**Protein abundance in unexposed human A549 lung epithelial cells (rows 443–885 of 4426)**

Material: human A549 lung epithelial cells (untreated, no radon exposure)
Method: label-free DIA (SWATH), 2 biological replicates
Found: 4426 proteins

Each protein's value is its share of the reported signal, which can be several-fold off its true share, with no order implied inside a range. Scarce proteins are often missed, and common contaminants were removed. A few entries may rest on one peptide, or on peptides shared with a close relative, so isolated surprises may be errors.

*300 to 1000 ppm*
CCT6A; CTSB; DDX27; DDX5; HNRNPF; HSP90AB4P; IARS2; IGF2BP1; MAP1B; NARS1; PABPC1/PABPC1L; PFKP; PSMD1; RAP1B/RAP1A/RAP1BL; RNH1; RPL23A; RPL32; RUVBL1; SRM; SSR4; TFG; TMEM109; YWHAQ.

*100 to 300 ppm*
ABCB6; ABCC1; ABCD3; ACAA2; ACADM; ACADVL; ACAT1; ACO2; ACOT9; ACP1.
ACTA2/ACTG2/ACTC1; ACTR1B/ACTR1A; ADAR; AGPS; AHNAK; AHNAK2; AHSA1; AIMP2; AK3; ALCAM.
ALDH1B1; ALDH3B1; ALDH7A1; ALDOC; ALYREF; ANXA5; AP2A2/AP2A1; APEX1; ARCN1; ARF3/ARF1.
ARL6IP5; ARL8A/ARL8B; ARPC2; ARPC4; ATAD3A; ATP1A1; ATP5F1D; ATP5MF; ATP6V1A; ATP6V1B2.
ATP6V1E1; ATXN2L; BAX; BOLA2; BOP1; BRIX1; BUB3; BZW2; C1orf43; CALU.
CAMK2B/CAMK2G/CAMK2D; CAND1; CAPN2; CAPRIN1; CARS1; CAST; CAV2; CBX3; CCT4; CD151.
CD9; CD99L2; CDC37; CDC42; CDV3; CES1; CFL2; CHMP2A; CKAP4; CLTA.
CNDP2; COMT; COPB1; COPB2; COTL1; COX6C; CRAT; CREG1; CRIP1; CROCC.
CSNK2A1; CSNK2B; CTNNA1; CYB5B; CYB5R3; CYCS; CYP2S1; CYRIB/CYRIA; DARS1; DDB1.
DDT/DDTL; DDX1; DERL1; DLD; DNM1; DPP3; DSG2; DYNC1H1; DYNLRB2/DYNLRB1; EBNA1BP2.
EIF2S1; EIF2S3/EIF2S3B; EIF3B; EIF3D; EIF3F; EIF4G1; EIF5; EIF5B; EMC1; EMC7.
EMG1; ENO3; EPB41/EPB41L1/EPB41L3; EPRS1; ERGIC1; ERO1A; ESD; ESYT1; ETF1; ETHE1.
FABP5; FARSA; FBXO2; FDPS; FKBP1A; FKBP3; FKBP4; FSCN1; FTL; FUBP3.
FXR1; G3BP1; GAA; GARS1; GART; GATAD2B; GCLC; GCLM; GCN1; GET3.
GFM1; GFM2; GGH; GGT3P/GGT1; GLO1; GLOD4; GLRX; GNB2/GNB4; GNL3; GNS.
H2AZ1/H2AZ2; HADH; HDGF; HEXB; HGD; HK1; HM13; HNRNPA3; HNRNPAB; HNRNPH3.
HNRNPUL1; HPRT1; HSD17B12; HSD17B4; HSDL2; HSPH1; HTATIP2; HUWE1; HYOU1; IDH2.
IDH3A; IDH3B; IL18; ILF2; ILVBL; IMPDH1; IMPDH2; INF2; IPO4; JMJD6.
JUP; KHSRP; LACTB2; LAP3; LARS1; LASP1; LEPR; LGALS1; LMAN1; LMNB1.
LRRC47; LRRK1; LSM3; LTA4H; M6PR; MAP4; MCCC2; MCM4; MCM5; MISP.
MLEC; MRPL11; MRPL13; MRPL19; MRPL21; MRPL45; MTCH2; MTHFD1; MVP; MYBBP1A.
MYDGF; MYO1B; MYOF; NAP1L1; NAT10; NCEH1; NDUFA10; NDUFA5; NDUFB10; NDUFB11.
NDUFB6; NDUFS1; NDUFS6; NDUFS8; NDUFV2; NIT2; NLN; NOLC1; NOP2; NOP56.
NPEPPS/NPEPPSL1; NPM3; NPTN; NSDHL; NSF; NSUN2; NT5DC3; NUCB1; NUDC; NUDT21.
NUDT5; NUP62; NUTF2; OCIAD1; OTUB1; OXSR1/STK39; PAFAH1B2; PARP1; PCYOX1; PDCD5.
PDHA1/PDHA2; PDIA4; PDSS2; PEBP1; PEPD; PFAS; PGLS; PITRM1; PLS3; PNP.
PNPT1; POLDIP2; PON3; POR; PPA1; PPA2; PPIF; PPP1CB; PPP2R1A; PRDX4.
PREB; PRPF19; PRPF40A; PRPS1; PSAT1; PSMA2; PSMA3; PSMA6; PSMB2; PSMB6.
PSMC1; PSMC2; PSMC3; PSMC6; PSMD11; PSMD14; PSMD2; PSME1; PSME2; PSME3.
PSPC1; PTBP1; PYCR1; RAB5A; RAB5C; RALYL; RANBP1; RARS1; RBBP7; RBM14.
RBM3; RBM39; RCN1; RDH11; RDX; RNPEP; RPL17; RPL35; RPL38; RPL39/RPL39P5.
RPL8; RPS15; RRBP1; RTCB; S100A10; S100A6; SAFB; SAMM50; SARNP; SARS2.
SCP2; SDCBP; SDHA; SEC11A; SEC22B; SEC23A; SEC23IP; SEC31A; SEPTIN10; SEPTIN14/SEPTIN14P20.
SEPTIN2; SEPTIN7; SERBP1; SF1; SFXN1; SKP1; SLC25A13; SLC7A5; SMN1; SNRNP200.
SNRNP70; SNRPA; SNU13; SPATA31A1/SPATA31A7/SPATA31A5/…; SPR; SPTAN1; SPTBN1; SQOR; SRC; SRSF10.
SRSF11; SRSF7; SSB; SSRP1; ST13/ST13P4; STIP1; STRBP; STT3A; STT3B; SUCLG1.
SUCLG2; SUMO3/SUMO2/SUMO4; SURF1; SYPL1; TARS3/TARS1; TCEA1/TCEA2; TFRC; TIA1/TIAL1; TIMM50; TM9SF3.
TMED7; TMEM43; TMOD3; TMPO; TMX1; TNPO1; TNS3; TOMM40; TOMM70; TOP1.
TOP2B; TP53I3; TRA2A; TRMT112; TSFM; TUBA3C/TUBA3D/TUBA3E/…; TXNDC5; TXNL1; UBA2; UBE2G2.
UBE2M; UBXN1; UBXN4; UFD1; UGGT1; UGP2; UQCRC2; UQCRFS1/UQCRFS1P1; USP5; USP7.
VAPA; VARS1; VASP; VBP1; VCL; VPS26A; VPS35; WARS1; WDR1; WDR18.
WDR36; WDR55; WDR77; XPO1; XRN2; YARS1; YBX3/YBX1; YLPM1; ZC3HAV1; ZNF671.